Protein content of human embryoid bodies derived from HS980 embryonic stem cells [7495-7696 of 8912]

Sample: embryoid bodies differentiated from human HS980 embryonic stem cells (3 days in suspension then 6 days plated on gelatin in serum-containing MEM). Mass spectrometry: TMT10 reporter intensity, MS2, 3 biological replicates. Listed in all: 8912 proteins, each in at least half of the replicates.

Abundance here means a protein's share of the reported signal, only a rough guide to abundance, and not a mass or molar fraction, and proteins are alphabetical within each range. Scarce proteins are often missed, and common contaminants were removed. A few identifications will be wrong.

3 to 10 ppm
ABCC10, ATP-binding cassette sub-family C member 10
ADGRG2, Adhesion G-protein coupled receptor G2
AGO3, Protein argonaute-3
AKR1C3/AKR1C4, Aldo-keto reductase family 1 member C3
AMOTL1, Angiomotin-like protein 1
AP1AR, AP-1 complex-associated regulatory protein
APOBEC3C, DNA dC->dU-editing enzyme APOBEC-3C
ARHGAP23, Rho GTPase-activating protein 23
ARSK, Arylsulfatase K
ARV1, Protein ARV1
ASB1, Ankyrin repeat and SOCS box protein 1
ATRIP, ATR-interacting protein
BBLN, Bublin coiled-coil protein
BBS9, Protein PTHB1
BRD9, Bromodomain-containing protein 9
BRMS1, Breast cancer metastasis-suppressor 1
BTBD10, BTB/POZ domain-containing protein 10
C5orf24, UPF0461 protein C5orf24
CACNB3, Voltage-dependent L-type calcium channel subunit beta-3
CARS
CBX6, Chromobox protein homolog 6
CCDC127, Coiled-coil domain-containing protein 127
CCDC152, Coiled-coil domain-containing protein 152
CCDC18, Coiled-coil domain-containing protein 18
CDC45, Cell division control protein 45 homolog
CELSR1, Cadherin EGF LAG seven-pass G-type receptor 1
CEP63, Centrosomal protein of 63 kDa
CEP68, Centrosomal protein of 68 kDa
CHN1, N-chimaerin
CIAO2B, Cytosolic iron-sulfur assembly component 2B
CMTM3, CKLF-like MARVEL transmembrane domain-containing protein 3
COX11, Cytochrome c oxidase assembly protein COX11, mitochondrial
CRIPT, Cysteine-rich PDZ-binding protein
CTBS, Di-N-acetylchitobiase
DCAF16, DDB1- and CUL4-associated factor 16
DCP2, m7GpppN-mRNA hydrolase
DIPK1A, Divergent protein kinase domain 1A
DMXL2, DmX-like protein 2
DTD2, D-aminoacyl-tRNA deacylase 2
DUS1L, tRNA-dihydrouridine(16/17) synthase [NAD(P)(+)]-like
DYNLT2B, Dynein light chain Tctex-type protein 2B
EME1, Structure-specific endonuclease subunit EME1
ENTPD6, Ectonucleoside triphosphate diphosphohydrolase 6
EXO1, Exonuclease 1
FAR2, Fatty acyl-CoA reductase 2
FBXL3, F-box/LRR-repeat protein 3
FBXW4, F-box/WD repeat-containing protein 4
FERMT3, Fermitin family homolog 3
FIRRM, FIGNL1-interacting regulator of recombination and mitosis
FOSL1, Fos-related antigen 1
GDAP1L1, Ganglioside-induced differentiation-associated protein 1-like 1
GGACT, Gamma-glutamylaminecyclotransferase
GMPR, GMP reductase 1
GPATCH2, G patch domain-containing protein 2
GPBP1L1, Vasculin-like protein 1
GRB10, Growth factor receptor-bound protein 10
GTPBP8, GTP-binding protein 8
HECW2, E3 ubiquitin-protein ligase HECW2
HSPB2, Heat shock protein beta-2
HYI, Putative hydroxypyruvate isomerase
IFT52, Intraflagellar transport protein 52 homolog
IFT70B/IFT70A, Intraflagellar transport protein 70B
IL17RA, Interleukin-17 receptor A
INIP, SOSS complex subunit C
INO80C, INO80 complex subunit C
IPPK, Inositol-pentakisphosphate 2-kinase
IRAK1, Interleukin-1 receptor-associated kinase 1
ISOC2, Isochorismatase domain-containing protein 2
JPH2, Junctophilin-2
KAT6A, Histone acetyltransferase KAT6A
KCTD2, BTB/POZ domain-containing protein KCTD2
KCTD6, BTB/POZ domain-containing protein KCTD6
KIAA0513, Uncharacterized protein KIAA0513
KIAA1191, Putative monooxygenase p33MONOX
KIF18A, Kinesin-like protein KIF18A
KIFC3, Kinesin-like protein KIFC3
KLHL22, Kelch-like protein 22
KLK6, Kallikrein-6
KXD1, KxDL motif-containing protein 1
LAMA2, Laminin subunit alpha-2
LATS2, Serine/threonine-protein kinase LATS2
LZTS3, Leucine zipper putative tumor suppressor 3
MAGEL2, MAGE-like protein 2
MATN3, Matrilin-3
MBP, Myelin basic protein
MDFIC, MyoD family inhibitor domain-containing protein
MED9, Mediator of RNA polymerase II transcription subunit 9
METTL2A, tRNA N(3)-cytidine methyltransferase METTL2A
METTL8, tRNA N(3)-cytidine methyltransferase METTL8, mitochondrial
MIER2, Mesoderm induction early response protein 2
MLF1, Myeloid leukemia factor 1
MMRN1, Multimerin-1
MOXD1, DBH-like monooxygenase protein 1
MRPL33, Large ribosomal subunit protein bL33m
MSANTD3, Myb/SANT-like DNA-binding domain-containing protein 3
MT-ATP6, ATP synthase F(0) complex subunit a
MYCN, N-myc proto-oncogene protein
NATD1, Protein NATD1
NINL, Ninein-like protein
NKIRAS1, NF-kappa-B inhibitor-interacting Ras-like protein 1
NPRL2, GATOR1 complex protein NPRL2
NXT2, NTF2-related export protein 2
OIP5, Protein Mis18-beta
OXLD1/ZNF598, Oxidoreductase-like domain-containing protein 1
P2RX4, P2X purinoceptor 4
PABIR1, PPP2R1A-PPP2R2A-interacting phosphatase regulator 1
PACS2, Phosphofurin acidic cluster sorting protein 2
PCDHB5, Protocadherin beta-5
PEX26, Peroxisome assembly protein 26
PGGHG, Protein-glucosylgalactosylhydroxylysine glucosidase
PGK2, Phosphoglycerate kinase 2
PIGH, Phosphatidylinositol N-acetylglucosaminyltransferase subunit H
PIK3C2B, Phosphatidylinositol 4-phosphate 3-kinase C2 domain-containing subunit beta
PISD, Phosphatidylserine decarboxylase proenzyme, mitochondrial
PLAT, Tissue-type plasminogen activator
PLCB1, 1-phosphatidylinositol 4,5-bisphosphate phosphodiesterase beta-1
PNPLA2, Patatin-like phospholipase domain-containing protein 2
POLR3G, DNA-directed RNA polymerase III subunit RPC7
POMGNT1, Protein O-linked-mannose beta-1,2-N-acetylglucosaminyltransferase 1
PPP1CC, Serine/threonine-protein phosphatase PP1-gamma catalytic subunit
PRDM10, PR domain zinc finger protein 10
PRMT2, Protein arginine N-methyltransferase 2
PTDSS1, Phosphatidylserine synthase 1
PTGR3, Prostaglandin reductase 3
PTRH1, Peptidyl-tRNA hydrolase
RAB11FIP2, Rab11 family-interacting protein 2
RAB19, Ras-related protein Rab-19
RAC3, Ras-related C3 botulinum toxin substrate 3
RANBP17, Ran-binding protein 17
RBM46, Probable RNA-binding protein 46
RCCD1, RCC1 domain-containing protein 1
REPIN1, DNA-binding protein REPIN1
RFXAP, Regulatory factor X-associated protein
RNF13, E3 ubiquitin-protein ligase RNF13
RNF41, E3 ubiquitin-protein ligase NRDP1
ROMO1, Reactive oxygen species modulator 1
SARDH, Sarcosine dehydrogenase, mitochondrial
SCD5, Stearoyl-CoA desaturase 5
SCHIP1/IQCJ-SCHIP1, Schwannomin-interacting protein 1
SDHAF3, Succinate dehydrogenase assembly factor 3, mitochondrial
SEC11C, Signal peptidase complex catalytic subunit SEC11C
SENP7, Sentrin-specific protease 7
SENP8, Sentrin-specific protease 8
SERAC1, Protein SERAC1
SETD1B, Histone-lysine N-methyltransferase SETD1B
SFXN4, Sideroflexin-4
SKIL, Ski-like protein
SLC12A6, Solute carrier family 12 member 6
SLC16A2, Monocarboxylate transporter 8
SLC1A1, Excitatory amino acid transporter 3
SLC23A2, Solute carrier family 23 member 2
SLC25A23, Mitochondrial adenyl nucleotide antiporter SLC25A23
SLC4A4, Electrogenic sodium bicarbonate cotransporter 1
SLC7A11, Cystine/glutamate transporter
SMIM7, Small integral membrane protein 7
SMPD2, Sphingomyelin phosphodiesterase 2
SMYD4, Protein-lysine N-methyltransferase SMYD4
SNAPC5, snRNA-activating protein complex subunit 5
SP140L, Nuclear body protein SP140-like protein
SPARCL1, SPARC-like protein 1
SPNS1, Protein spinster homolog 1
STIL, SCL-interrupting locus protein
TAF12, Transcription initiation factor TFIID subunit 12
TAF1B, TATA box-binding protein-associated factor RNA polymerase I subunit B
TAF1C, TATA box-binding protein-associated factor RNA polymerase I subunit C
TAF8, Transcription initiation factor TFIID subunit 8
TAP2, Antigen peptide transporter 2
THAP4, Peroxynitrite isomerase THAP4
THSD4, Thrombospondin type-1 domain-containing protein 4
TLE5, TLE family member 5
TMEM119, Transmembrane protein 119
TMEM168, Transmembrane protein 168
TMEM38B, Trimeric intracellular cation channel type B
TOP1MT, DNA topoisomerase I, mitochondrial
TRAK1, Trafficking kinesin-binding protein 1
TSHZ3, Teashirt homolog 3
TSPAN3, Tetraspanin-3
TSPYL2, Testis-specific Y-encoded-like protein 2
TUSC2, Tumor suppressor candidate 2
TYW3, tRNA wybutosine-synthesizing protein 3 homolog
UBALD1, UBA-like domain-containing protein 1
UBTD2, Ubiquitin domain-containing protein 2
UMAD1, UBAP1-MVB12-associated (UMA)-domain containing protein 1
USP44, Ubiquitin carboxyl-terminal hydrolase 44
UST, Uronyl 2-sulfotransferase
UVSSA, UV-stimulated scaffold protein A
WNT11, Protein Wnt-11
YY1AP1, YY1-associated protein 1
ZBED5, Zinc finger BED domain-containing protein 5
ZBTB38, Zinc finger and BTB domain-containing protein 38
ZBTB39, Zinc finger and BTB domain-containing protein 39
ZCCHC7, Zinc finger CCHC domain-containing protein 7
ZDHHC7, Palmitoyltransferase ZDHHC7
ZKSCAN1, Zinc finger protein with KRAB and SCAN domains 1
ZKSCAN8, Zinc finger protein with KRAB and SCAN domains 8
ZMAT3, Zinc finger matrin-type protein 3
ZNF286A, Zinc finger protein 286A
ZNF320, Zinc finger protein 320
ZNF618, Zinc finger protein 618
ZNF654, Zinc finger protein 654
ZNF655, Zinc finger protein 655
ZNF761, Zinc finger protein 761